# Enterococcus faecalis rplA Large ribosomal subunit protein uL1

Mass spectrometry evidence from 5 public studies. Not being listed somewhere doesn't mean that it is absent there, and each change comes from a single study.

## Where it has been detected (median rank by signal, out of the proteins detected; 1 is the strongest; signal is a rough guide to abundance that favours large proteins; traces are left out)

* cultured cells: no. 23 of 1700 (3 studies, 18 to 93)
* biofilm (Proteus mirabilis with Enterococcus faecalis): no. 68 of 5000 (1 study)

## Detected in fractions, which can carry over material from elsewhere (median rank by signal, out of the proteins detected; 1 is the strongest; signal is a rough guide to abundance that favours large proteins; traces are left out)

* cultured cells, soluble fraction: no. 49 of 1500 (1 study)